# Lrsam1 (E3 ubiquitin-protein ligase LRSAM1) in Mus musculus [Q80ZI6]

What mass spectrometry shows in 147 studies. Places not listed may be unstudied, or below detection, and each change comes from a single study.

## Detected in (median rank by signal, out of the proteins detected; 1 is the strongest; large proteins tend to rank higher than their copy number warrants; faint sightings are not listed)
* peripheral nerve	no. 670 of 2900 (1 study)
* sciatic nerve	no. 1500 of 5500 (6 studies, 680 to 2200)
* circle of Willis	no. 1400 of 4000 (1 study)
* dorsal root ganglion	no. 2000 of 7900 (3 studies, 1700 to 2200)
* primary neurons	no. 2200 of 9200 (1 study)
* testis	no. 2500 of 8900 (2 studies, 130 to 4900)
* cortex	no. 2500 of 6700 (1 study)
* kidney glomerulus	no. 3000 of 8800 (1 study)
* cortical neurons (Mus musculus with West Nile virus)	no. 2200 of 4800 (1 study)
* spinal cord	no. 2300 of 5300 (2 studies, 2000 to 2700)
* thalamus	no. 3100 of 8800 (1 study)
* tenocytes	no. 2700 of 6200 (1 study)
* IMG microglial cells	no. 3100 of 8100 (1 study)
* ML-1 cells	no. 2900 of 7000 (1 study)
* midbrain	no. 2600 of 5100 (1 study)
* podocytes	no. 3100 of 7400 (1 study)
* striatum	no. 3100 of 7200 (4 studies, 2100 to 5300)
* hippocampus	no. 2800 of 5700 (18 studies, middle half 2500 to 3400)
* hippocampal neurons	no. 3200 of 7300 (2 studies, 3100 to 3300)
* cortical neurons	no. 3000 of 6200 (4 studies, 1400 to 4500)
* brain	no. 3000 of 6000 (22 studies, middle half 2300 to 3800)
* cultured hippocampal neurons	no. 2700 of 4400 (1 study)
* nucleus accumbens	no. 3000 of 5400 (1 study)
* prefrontal cortex	no. 3300 of 6200 (3 studies, 2300 to 3400)
* cerebral cortex	no. 3400 of 6700 (6 studies, 1600 to 4200)
* cerebellum	no. 3500 of 6600 (5 studies, 940 to 4100)
* Hoxb8-derived macrophages	no. 2800 of 4300 (1 study)
* corpus callosum	no. 3100 of 5100 (2 studies, 2400 to 3900)
* iKras PDAC cells	no. 3100 of 5100 (1 study)
* heart	no. 3400 of 5900 (1 study)
* heart left ventricle	no. 3200 of 5100 (2 studies, 3000 to 3400)
* CD8+ T cells	no. 4000 of 7700 (1 study)
* hypothalamus	no. 3600 of 6300 (5 studies, 1400 to 4300)
* Neuro-2a cells	no. 3900 of 7200 (2 studies, 3800 to 4000)
* retina	no. 3800 of 6700 (4 studies, 2200 to 5100)
* embryo head	no. 4100 of 7400 (1 study)
* B16-F10 cells	no. 4200 of 7400 (1 study)
* spermatocytes	no. 4100 of 7000 (1 study)
* microglia	no. 4300 of 7400 (3 studies, 490 to 4300)
* bone marrow-derived macrophages	no. 4400 of 7800 (3 studies, 3900 to 5700)
* C2C12 cells	no. 4200 of 7200 (1 study)
* brown adipose tissue	no. 4000 of 6300 (2 studies, 2700 to 5300)
* fibroblasts	no. 4500 of 7900 (1 study)
* liver	no. 4400 of 7400 (7 studies, 3900 to 5500)
* adipose tissue	no. 4200 of 6500 (1 study)
* MH22a cells	no. 4200 of 6300 (1 study)
* diaphragm	no. 4100 of 6100 (1 study)
* kidney	no. 4700 of 7900 (3 studies, 4600 to 4900)
* visceral adipose tissue	no. 5000 of 8700 (1 study)
* glomeruli	no. 5300 of 9700 (1 study)
* subcutaneous adipose tissue	no. 5000 of 8700 (1 study)
* lung	no. 4400 of 6600 (3 studies, 3400 to 5400)
* astrocytes	no. 4500 of 6800 (2 studies, 3900 to 5100)
* cortical astrocytes	no. 4400 of 6500 (1 study)
* B cells	no. 4800 of 7500 (1 study)
* BV-2 cells	no. 4700 of 7100 (2 studies, 3900 to 5500)
* cultured microglia	no. 4700 of 7000 (1 study)
* embryonic fibroblasts	no. 5000 of 7900 (2 studies, 3700 to 6300)
* spinal cord macrophages	no. 5300 of 8400 (1 study)
* forebrain	no. 5100 of 7600 (1 study)

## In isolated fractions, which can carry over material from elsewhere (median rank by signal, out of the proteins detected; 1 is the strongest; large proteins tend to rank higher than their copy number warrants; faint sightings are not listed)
* brain microvessels, microvascular fragments	no. 2300 of 9100 (1 study)
* cerebral cortex, synaptoneurosomes	no. 2500 of 8600 (1 study)

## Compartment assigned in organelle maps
* cytoplasm	liver

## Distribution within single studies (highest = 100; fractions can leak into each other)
* brain 100, liver 55, kidney 41
* sciatic nerve 100, dorsal root ganglion 76, dorsal spinal cord 35, paw skin 10

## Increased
* GATA-2 -77 enhancer mutant vs wild type [FACS-sorted blood progenitor cells from mice]: 2.5-fold (n=3)
* 4 weeks vs 1 week of age [kidney of C57BL/6J mice]: 1.9-fold (n=10)
* ethanol vs untreated, in wild-type cells [mouse kidney medullary (KM) cells]: quantified only in WT EtOH (n=3)
* ethanol vs untreated, in Bbs4 knockout cells [mouse kidney medullary (KM) cells]: quantified only in Bbs4 KO EtOH (n=3)
* NPLC0393 vs no NPLC0393, both with CCl4 [liver of male C57BL/6 mice]: 1.7-fold (n=3)
* day 21 vs day 7 of osteogenic differentiation [matrix vesicles isolated from extracellular matrix of MC3T3-E1 mouse osteoblast cultures]: 1.7-fold (n=3)
* E15.5 vs E14 [neocortex lysate of CD-1 mice]: 1.5-fold (n=3)

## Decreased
* anti-IgM + IL-4 (40 h) vs naive [B cells purified from lymph nodes of adult C57BL/6 mice]: 3.5-fold (n=3)
* wild-type C. rodentium-attached cells (6 dpi) vs uninfected [EpCAM+ colonic epithelial cells sorted from distal colon of C57BL/6 mice]: 1.3-fold (n=3)
* CRM12 C. rodentium-attached cells (6 dpi) vs uninfected [EpCAM+ colonic epithelial cells sorted from distal colon of C57BL/6 mice]: 1.4-fold (n=3)
* heterozygous Chchd10 mutant knock-in vs wild type [heart tissue of mice]: 1.3-fold (n=4)

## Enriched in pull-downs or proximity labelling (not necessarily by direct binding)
* LysoTag lysosome IP vs mock IP, VPS35 D620N [anti-HA pull-downs from immortalized mouse embryonic fibroblasts]: quantified only in D620N lysosome IP (n=6)
* Advillin-Cre TurboID vs Cre-negative control, both given biotin water [streptavidin pull-downs from plantar paw skin of adult mice fed biotin water]: quantified only in TurboID peripheral terminals (n=9)

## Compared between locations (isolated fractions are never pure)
* dorsal spinal cord vs dorsal root ganglia [Mus musculus]: 2.1-fold lower (n=6)
* kidney vs brain [Mus musculus]: 2.5-fold lower (n=2)
* liver vs brain [Mus musculus]: 1.8-fold lower (n=2)

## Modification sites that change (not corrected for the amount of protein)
* Y724 phosphotyrosine (Q80ZI6): Fgfr2 lacking exon 18 vs full-length Fgfr2 [mouse NMuMG mammary epithelial cells stably expressing the indicated construct]: 2.4-fold higher (n=3)